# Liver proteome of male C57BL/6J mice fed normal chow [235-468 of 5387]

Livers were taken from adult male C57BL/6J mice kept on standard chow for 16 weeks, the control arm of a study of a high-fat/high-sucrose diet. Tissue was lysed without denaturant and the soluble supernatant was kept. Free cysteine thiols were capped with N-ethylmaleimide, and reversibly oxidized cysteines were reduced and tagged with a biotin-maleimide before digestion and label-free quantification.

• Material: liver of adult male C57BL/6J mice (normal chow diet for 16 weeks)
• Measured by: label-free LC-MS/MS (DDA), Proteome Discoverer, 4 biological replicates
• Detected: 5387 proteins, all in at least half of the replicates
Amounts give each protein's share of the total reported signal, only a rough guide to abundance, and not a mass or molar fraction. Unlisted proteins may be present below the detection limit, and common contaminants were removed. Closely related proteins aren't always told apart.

gene	protein	amount (%)
Dpys	Dihydropyrimidinase	0.086
Pck1	phosphoenolpyruvate carboxykinase (GTP)	0.086
Ganab	Alpha glucosidase 2 alpha neutral subunit	0.085
Echs1	Enoyl-CoA hydratase, mitochondrial	0.085
Bdh1	D-beta-hydroxybutyrate dehydrogenase, mitochondrial	0.084
Sult2a8	Sulfotransferase 2A8	0.084
Selenbp1	Methanethiol oxidase	0.084
Sucla2	Succinate-CoA ligase subunit beta	0.083
Gpi	Glucose-6-phosphate isomerase	0.083
Idh2	Isocitrate dehydrogenase [NADP], mitochondrial	0.083
Rplp0	60S acidic ribosomal protein P0	0.083
Rps3	40S ribosomal protein S3	0.083
Ugt2b5	UDP-glycosyltransferases domain-containing protein	0.083
Acly	ATP-citrate synthase	0.082
Blvrb	Flavin reductase (NADPH)	0.081
Krt8	Keratin, type II cytoskeletal 8	0.081
Hgd	Homogentisate 1,2-dioxygenase	0.081
Pgam1	Phosphoglycerate mutase	0.081
Ndufs1	NADH-ubiquinone oxidoreductase 75 kDa subunit, mitochondrial	0.08
Gpd1	Glycerol-3-phosphate dehydrogenase [NAD(+)], cytoplasmic	0.08
Hnrnpk	Heterogeneous nuclear ribonucleoprotein K	0.08
Ppib	Peptidyl-prolyl cis-trans isomerase B	0.079
Nherf1	Na(+)/H(+) exchange regulatory cofactor NHE-RF	0.079
Aldh3a2	Aldehyde dehydrogenase	0.079
Rps3a	Small ribosomal subunit protein eS1	0.078
Actn4	Non-muscle alpha-actinin 4	0.078
Park7	Parkinson disease protein 7 homolog	0.077
Spr	Sepiapterin reductase	0.077
Glyat	Glycine N-acyltransferase	0.076
Cyp2d9	Cytochrome P450 2D9	0.075
Bcap31	B-cell receptor-associated protein	0.074
Cyp1a2	Cytochrome P450 1A2	0.074
Acadm	Medium-chain specific acyl-CoA dehydrogenase, mitochondrial	0.073
Ogdh	2-oxoglutarate dehydrogenase complex component E1	0.073
Gatd3	Glutamine amidotransferase-like class 1 domain-containing protein 3, mitochondrial	0.073
Atp5f1d	ATP synthase F1 subunit delta	0.072
Rpl4	Large ribosomal subunit protein uL4	0.072
Kynu	Kynureninase	0.072
Ugt2b34	UDP-glucuronosyltransferase	0.071
Gdi2	Rab GDP dissociation inhibitor	0.071
Ivd	Isovaleryl-CoA dehydrogenase, mitochondrial	0.07
Ywhag	14-3-3 protein gamma subtype	0.07
Trap1	Histidine kinase/HSP90-like ATPase domain-containing protein	0.07
Rps6	40S ribosomal protein S6	0.07
Mmut	Methylmalonyl-CoA mutase, mitochondrial	0.069
Tpt1	Translationally-controlled tumor protein	0.069
Acsl5	Long-chain-fatty-acid--CoA ligase	0.068
Chdh	Choline dehydrogenase, mitochondrial	0.068
Tln1	Talin-1	0.068
Mtarc2	Mitochondrial amidoxime reducing component 2	0.068
Pcca	Propionyl-CoA carboxylase alpha chain, mitochondrial	0.068
Shmt1	Serine hydroxymethyltransferase, cytosolic	0.067
Qprt	Nicotinate-nucleotide pyrophosphorylase [carboxylating]	0.067
Hnrnpa2b1	Heterogeneous nuclear ribonucleoproteins A2/B1	0.067
Prdx3	Thioredoxin-dependent peroxide reductase, mitochondrial	0.067
Crot	Peroxisomal carnitine O-octanoyltransferase	0.067
Gpt	Alanine aminotransferase 1	0.066
Aars1	Alanine--tRNA ligase, cytoplasmic	0.066
Ces2e	Pyrethroid hydrolase Ces2e	0.065
Comt	Catechol O-methyltransferase	0.065
Mug1	Murinoglobulin-1	0.065
Vdac1	Non-selective voltage-gated ion channel VDAC1	0.065
Hint1	Adenosine 5'-monophosphoramidase HINT1	0.064
Tgm2	Protein-glutamine gamma-glutamyltransferase 2	0.064
Eef1g	Elongation factor 1-gamma	0.064
Agxt2	Alanine-glyoxylate aminotransferase 2	0.063
Pccb	Propionyl Coenzyme A carboxylase, beta polypeptide	0.063
Akr1c14	3-alpha-hydroxysteroid dehydrogenase type 1	0.063
Akr7a2	Aflatoxin B1 aldehyde reductase member 2	0.063
Rps13	40S ribosomal protein S13	0.063
Eef1b	Elongation factor 1-beta	0.063
Pzp	Pregnancy zone protein	0.063
Amdhd1	Probable imidazolonepropionase	0.062
Atp2a2	Sarcoplasmic/endoplasmic reticulum calcium ATPase 2	0.062
Pabpc1	Polyadenylate-binding protein 1	0.062
Stip1	STI1 domain-containing protein	0.062
Pfn1	Profilin	0.062
Maob	Amine oxidase [flavin-containing] B	0.062
Taldo1	Transaldolase	0.062
Rpl3	Large ribosomal subunit protein uL3	0.062
Rps18	40S ribosomal protein S18	0.061
Uqcrb	Cytochrome b-c1 complex subunit 7	0.061
Hoga1	4-hydroxy-2-oxoglutarate aldolase, mitochondrial	0.061
Rps28	Small ribosomal subunit protein eS28	0.061
Hibadh	3-hydroxyisobutyrate dehydrogenase, mitochondrial	0.061
Atp5f1c	ATP synthase subunit gamma	0.06
Fga	Fibrinogen alpha chain	0.06
Cox4i1	Cytochrome c oxidase subunit 4 isoform 1, mitochondrial	0.06
Ech1	Delta(3,5)-Delta(2,4)-dienoyl-CoA isomerase, mitochondrial	0.06
Kmo	Kynurenine 3-monooxygenase	0.059
Esd	S-formylglutathione hydrolase	0.059
Dpyd	Dihydropyrimidine dehydrogenase [NADP(+)]	0.059
Dync1h1	Cytoplasmic dynein 1 heavy chain 1	0.058
Rab1a	small monomeric GTPase	0.058
Cryz	Quinone oxidoreductase	0.058
Rps27a	Ubiquitin-ribosomal protein eS31 fusion protein	0.058
Hmgcl	Hydroxymethylglutaryl-CoA lyase, mitochondrial	0.058
Eprs1	Bifunctional glutamate/proline--tRNA ligase	0.058
Serpina1a	Serine (or cysteine) peptidase inhibitor, clade A, member 1A	0.057
Cfl1	Cofilin 1, non-muscle	0.057
Alad	Delta-aminolevulinic acid dehydratase	0.057
Ddah1	N(G),N(G)-dimethylarginine dimethylaminohydrolase 1	0.057
Dlst	Dihydrolipoyllysine-residue succinyltransferase component of 2-oxoglutarate dehydrogenase complex, mitochondrial	0.057
Ndufa4	Cytochrome c oxidase subunit NDUFA4	0.057
Ak2	Adenylate kinase 2, mitochondrial	0.056
Rpl7	Large ribosomal subunit protein uL30	0.056
Rpl17	60S ribosomal protein L17	0.056
Slc27a5	Long-chain fatty acid transport protein 5	0.056
Ftl1	Ferritin	0.056
Agxt	Alanine--glyoxylate aminotransferase	0.056
Aldh1b1	Aldehyde dehydrogenase X, mitochondrial	0.055
Rack1	Small ribosomal subunit protein RACK1	0.055
Dars1	Aspartate--tRNA ligase, cytoplasmic	0.055
Txn	Thioredoxin	0.055
Cct2	T-complex protein 1 subunit beta	0.055
Npm1	Nucleophosmin	0.055
Mettl26	Methyltransferase-like 26	0.054
Eif5a	Eukaryotic translation initiation factor 5A-1	0.054
Lman1	Protein ERGIC-53	0.054
Cyp3a11	Cytochrome P450 3A	0.054
Lrpprc	Leucine-rich PPR motif-containing protein, mitochondrial	0.054
Gbe1	1,4-alpha-glucan branching enzyme	0.053
Mup20	Major urinary protein 20	0.053
Rps9	Small ribosomal subunit protein uS4	0.053
Hacl1	2-hydroxyacyl-CoA lyase 1	0.053
Lasp1	LIM and SH3 domain protein 1	0.053
Ndufs3	NADH dehydrogenase [ubiquinone] iron-sulfur protein 3, mitochondrial	0.052
Cct3	T-complex protein 1 subunit gamma	0.052
Bphl	AB hydrolase-1 domain-containing protein	0.052
Slco1b2	Solute carrier organic anion transporter family member 1B2	0.052
Cct8	T-complex protein 1 subunit theta	0.051
Cct4	T-complex protein 1 subunit delta	0.051
Dbt	Lipoamide acyltransferase component of branched-chain alpha-keto acid dehydrogenase complex, mitochondrial	0.051
Pdhb	Pyruvate dehydrogenase E1 component subunit beta, mitochondrial	0.051
Letm1	Mitochondrial proton/calcium exchanger protein	0.051
Lonp1	Lon protease homolog, mitochondrial	0.051
Eif3a	Eukaryotic translation initiation factor 3 subunit A	0.051
Ces1	Liver carboxylesterase 1	0.051
Mpst	3-mercaptopyruvate sulfurtransferase	0.051
Pa2g4	Proliferation-associated protein 2G4	0.05
Gsto1	Glutathione S-transferase omega-1	0.05
Prkcsh	Glucosidase 2 subunit beta	0.05
Tars1	Threonine--tRNA ligase 1, cytoplasmic	0.05
Krt18	Keratin, type I cytoskeletal 18	0.05
Rpl5	Large ribosomal subunit protein uL18	0.05
Ugt2b36	UDP-glucuronosyltransferase	0.05
Rps8	Small ribosomal subunit protein eS8	0.05
Gstk1	Glutathione S-transferase kappa 1	0.05
Eif4g1	Eukaryotic translation initiation factor 4, gamma 1	0.049
Cyp27a1	Sterol 26-hydroxylase, mitochondrial	0.049
Rps10	Small ribosomal subunit protein eS10	0.049
Psmc1	26S proteasome regulatory subunit 4	0.049
Rpl8	Large ribosomal subunit protein uL2	0.048
Agmat	Guanidino acid hydrolase, mitochondrial	0.048
Copb1	Coatomer subunit beta	0.048
Rpl19	Ribosomal protein L19	0.048
Nqo2	Flavodoxin-like fold domain-containing protein	0.048
Pcyt2	ethanolamine-phosphate cytidylyltransferase	0.048
Sds	L-serine dehydratase/L-threonine deaminase	0.047
Lcp1	Plastin-2	0.047
Ttr	Transthyretin	0.047
Msra	Mitochondrial peptide methionine sulfoxide reductase	0.047
Psma7	Proteasome subunit alpha type	0.047
Vwa8	von Willebrand factor A domain-containing protein 8	0.047
Q91V76	Ester hydrolase C11orf54 homolog	0.047
Psma1	Proteasome subunit alpha type	0.047
Pnp	Purine nucleoside phosphorylase	0.047
Nipsnap1	NIPSNAP domain-containing protein	0.046
Cyp2d22	Cytochrome P450	0.046
Sult1a1	Sulfotransferase	0.046
Gldc	Glycine dehydrogenase (decarboxylating), mitochondrial	0.046
Gc	Vitamin D-binding protein	0.046
Rplp2	Large ribosomal subunit protein P2	0.046
Rpl26	Ribosomal protein L26	0.046
Cbr1	Carbonyl reductase (NADPH)	0.046
Aspdh	Aspartate dehydrogenase domain-containing protein	0.046
Rpl12	60S ribosomal protein L12	0.046
Calm2	Calmodulin-2	0.046
Ywhab	14-3-3 protein beta/alpha	0.046
Aldh1a7	Aldehyde dehydrogenase, cytosolic 1	0.045
Ugt2a3	UDP-glucuronosyltransferase 2A3	0.045
Rpl28	60S ribosomal protein L28	0.045
Psmd2	26S proteasome non-ATPase regulatory subunit 2	0.045
Echdc2	Enoyl-CoA hydratase domain-containing protein 2, mitochondrial	0.045
Rps7	40S ribosomal protein S7	0.045
Sec23a	Protein transport protein Sec23A	0.045
Abcb11	Bile salt export pump	0.045
Gm4952	Glycine N-acyltransferase-like protein	0.045
Cyp2c37	Cytochrome P450 2C37	0.044
Pecr	Peroxisomal trans-2-enoyl-CoA reductase	0.044
Dhdh	Dhdh protein	0.044
Ywhaq	14-3-3 protein theta	0.044
Fgb	Fibrinogen C-terminal domain-containing protein	0.044
Gclc	Glutamate--cysteine ligase catalytic subunit	0.044
Cmpk1	UMP-CMP kinase	0.044
Gls2	Glutaminase liver isoform, mitochondrial	0.044
Sephs2	Selenide, water dikinase 2	0.044
Atp5mf	ATP synthase F(0) complex subunit f, mitochondrial	0.044
Cpt1a	carnitine O-palmitoyltransferase	0.043
Ndufb10	NADH dehydrogenase [ubiquinone] 1 beta subcomplex subunit 10	0.043
Copa	Coatomer subunit alpha	0.043
Sod2	Superoxide dismutase [Mn], mitochondrial	0.043
Rps12	40S ribosomal protein S12	0.043
Hdgf	Hepatoma-derived growth factor	0.043
Gulo	L-gulonolactone oxidase	0.043
Slco1a1	Solute carrier organic anion transporter family member 1A1	0.043
Khk	Ketohexokinase	0.043
Akr1d1	Aldo-keto reductase family 1 member D1	0.043
Ndufv2	NADH dehydrogenase [ubiquinone] flavoprotein 2, mitochondrial	0.043
Lactb2	Endoribonuclease LACTB2	0.042
Cpox	Oxygen-dependent coproporphyrinogen-III oxidase, mitochondrial	0.042
Xdh	Xanthine dehydrogenase/oxidase	0.042
Slc25a3	Phosphate carrier protein, mitochondrial	0.042
Sptan1	Spectrin alpha chain, non-erythrocytic 1	0.042
Hsd17b13	17-beta-hydroxysteroid dehydrogenase 13	0.042
Dlat	Dihydrolipoyllysine-residue acetyltransferase component of pyruvate dehydrogenase complex, mitochondrial	0.042
Flnb	Filamin-B	0.042
Glod4	Glyoxalase domain-containing protein 4	0.041
Cct5	T-complex protein 1 subunit epsilon	0.041
Lrp1	Low density lipoprotein receptor-related protein 1	0.041
Hibch	3-hydroxyisobutyryl-CoA hydrolase, mitochondrial	0.041
Coasy	Bifunctional coenzyme A synthase	0.04
Mvp	Major vault protein	0.04
Entpd5	Ectonucleoside triphosphate diphosphohydrolase 5	0.04
Reep6	Receptor expression-enhancing protein 6	0.04
Cyb5b	Cytochrome b5 type B	0.04
Mia3	MIA SH3 domain ER export factor 3	0.04
Sec31a	Protein transport protein Sec31A	0.04
Cyc1	Cytochrome c1, heme protein, mitochondrial	0.04
Vcl	Vinculin	0.039
Kyat3	Kynurenine--oxoglutarate transaminase 3	0.039
Txnrd1	Thioredoxin reductase 1, cytoplasmic	0.039
Gss	Glutathione synthetase	0.039
Dhrs1	Dehydrogenase/reductase SDR family member 1	0.039